Bos taurus CNN1 (Calponin-1) [Q2HJ38]

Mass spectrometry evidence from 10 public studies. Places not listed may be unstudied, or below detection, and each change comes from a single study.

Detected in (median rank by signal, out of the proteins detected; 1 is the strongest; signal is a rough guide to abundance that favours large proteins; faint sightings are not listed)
* granulosa cells [no. 160 of 4100 (1 study)]
* submandibular gland [no. 200 of 3100 (1 study)]
* endometrial epithelial cells [no. 210 of 1700 (1 study)]
* kidney [no. 960 of 5200 (1 study)]
* arcuate nucleus [no. 970 of 4300 (1 study)]
* myoblasts [no. 1000 of 4800 (1 study)]
* corpus luteum [no. 640 of 1700 (1 study)]
* testis [no. 1100 of 4400 (1 study)]
* rumen epithelium [no. 1400 of 3000 (1 study)]

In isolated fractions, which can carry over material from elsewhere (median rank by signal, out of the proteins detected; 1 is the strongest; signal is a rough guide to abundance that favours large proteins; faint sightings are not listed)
* oviduct, decellularized extracellular matrix [no. 35 of 2500 (1 study)]
* ovarian medulla, decellularized extracellular matrix [no. 88 of 2200 (1 study)]
* endometrium, decellularized extracellular matrix [no. 180 of 1900 (1 study)]
* ovarian cortex, decellularized extracellular matrix [no. 200 of 1900 (1 study)]

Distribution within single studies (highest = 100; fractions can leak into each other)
* oviduct decellularized extracellular matrix 100, ovarian medulla decellularized extracellular matrix 35, endometrium decellularized extracellular matrix 10, ovarian cortex decellularized extracellular matrix 10

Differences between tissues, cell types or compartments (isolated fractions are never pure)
* endometrium vs oviduct [Bos taurus decellularized extracellular matrix]: 8.1× lower (n=10)
* ovarian cortex vs ovarian medulla [Bos taurus decellularized extracellular matrix]: 3.2× lower (n=10)